# Metabolites in soleus muscle of male mice on a control diet (HILIC positive mode)

The soleus is a calf muscle rich in slow-twitch, oxidative fibres that rely heavily on fat oxidation. It was collected from 14-week-old male control mice on a standard purified diet. The mice were tamoxifen-treated littermates lacking the Cre driver in a study of endothelial CD36. Polar metabolites were profiled by HILIC LC-MS in positive ion mode.

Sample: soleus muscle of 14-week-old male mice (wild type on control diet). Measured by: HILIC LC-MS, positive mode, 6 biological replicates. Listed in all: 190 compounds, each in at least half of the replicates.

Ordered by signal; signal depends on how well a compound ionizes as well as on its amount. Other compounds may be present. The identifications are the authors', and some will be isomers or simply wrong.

Creatine; Carnitine; Taurine; Acetylcarnitine; Phosphocreatine; Glutamine; Glutamic acid; Anserine; ATP; Hexose phosphate; Adenosine; NAD+; SM 18:1;O2/16:0; Glycerophosphocholine; Nicotinamide; Arginine; Glycerol 3-phosphate; 4-Trimethylammoniobutanoic acid; IMP; AMP; Carnosine; CAR 3:0.
Citrulline; Acetylcholine; Lysine; Phosphorylcholine; Aspartic acid; Phenylalanine; Taurocyamine; Phosphoethanolamine; SM 18:1;O2/18:0; Leucine; Pantothenic acid; 5'-Methylthioadenosine; Hypoxanthine; Threonic acid; CAR 4:0; Isoleucine; Glutathione; ADP; CAR 16:0; Glutathione disulfide; 3-Methylglutaconic acid; Trigonelline.
N6,N6,N6-Trimethyllysine; Methionine; CAR 18:1; CAR 12:0; 2-Phosphoglyceric acid; Oleoyl ethanolamide; UDP-N-acetylglucosamine; Glucosamine 6-phosphate; Fucose 1-phosphate; Fructose 1,6-bisphosphate; Adenine; Methylhistidine; Inosine; ADP-ribose; Asparagine; FAD; CDP-ethanolamine; Sphingosine 20:1; N-Acetylaspartylglutamic acid; Tryptophan; CAR 16:1; CAR 10:0.
CAR 14:0; CAR 6:0; Sphingosine; Tyrosine; Pipecolic acid; S-Adenosylmethionine; CAR 18:2; Glyceraldehyde 3-phosphate or Dihydroxyacetone phosphate; Acetyl-CoA; NADH; UMP; SM 18:1;O2/22:0; CAR 5:0; Lumichrome; Fucitol; N-Oleoyl taurine; GMP; N-Palmitoyl taurine; CAR 14:1; CMP-N-acetylneuraminic acid; UDP-glucose; Thiamine pyrophosphate.
NADP+; CAR 10:1; N-Acetyllysine or N6-Acetyllysine; UTP; CAR 8:0; CAR 18:0; Glucosamine; CAR 8:1; Argininosuccinic acid; SM 18:1;O2/17:0; CAR 10:3; CMP; Guanosine; Cytidine; Aminoadipic acid; CTP; Urocanic acid; Pyridoxamine 5'-phosphate; GTP; CAR 5:1; Cysteine-glutathione disulfide; Ornithine.
Sphingosine 1-phosphate; Acetylphosphate; N-alpha-Acetylarginine; 3-Phosphoglyceric acid; Ophthalmic acid; CAR 14:2; CAR 16:2; UDP; cAMP; Thymine; Ribose 5-phosphate; Aconitic acid; 3-Hydroxy-3-methylglutaric acid or 2-Hydroxyadipic acid; Phosphoenolpyruvic acid; GDP-mannose; Citraconic acid; Thymidine; Mannitol 1-phosphate; Methylimidazoleacetic acid; Deoxycytidine; Allantoin; NMN.
Homoarginine; 1,3-Dimethyluracil; Adipic acid or Methylglutaric acid; Homocitrulline; Tauroursodeoxycholic acid; ADP-glucose; Methionine sulfoxide; Histidine; N-Acetylneuraminic acid; N-Acetylaspartic acid; Succinyl-CoA; 11alpha-Hydroxyprogesterone; CAR 10:2; N-Glycolylneuraminic acid; S-Adenosylhomocysteine; 3-Amino-5-hydroxybenzoic acid; 3-Amino-4-hydroxybenzoic acid or 3-Hydroxyanthranilic acid; CDP; Indole-3-propionic acid; Mevalonic acid; CAR 15:0; Gluconolactone.
6-Phosphogluconic acid: detected in 4 of 6; Pyridoxal; GDP; N-Acetyltaurine; Tryptophanamide; Nicotinic acid adenine dinucleotide phosphate; Uridine; N-Acetylornithine; FMN; Guanidinosuccinic acid; Deoxyuridine; Citric acid; 5-Methylcytosine; 4-Guanidinobutanoic acid; Riboflavin; Phenylpropionylglycine; Hippuric acid; CAR 3:1; Biotin; Guanine; Trehalose 6-phosphate; Nicotinamide riboside.
Glutarylcarnitine; Saccharopine; CAR 20:0; Pyridoxal 5'-phosphate; Cystathionine; IDP; Leucyl-Glycine; 2-Phenylglycine; N-Acetyltryptophan; Thiamine; Cystine; Allantoic acid; Deoxyribose 5-phosphate: detected in 3 of 6; 3-Hydroxybutyryl-CoA: detected in 4 of 6.

Creatine, carnitine, taurine and acetylcarnitine dominate. The high carnitine fits a muscle that imports much fatty acid into mitochondria. Anserine and carnosine rank lower than is usual for fast glycolytic muscle, in line with a slow oxidative fibre type.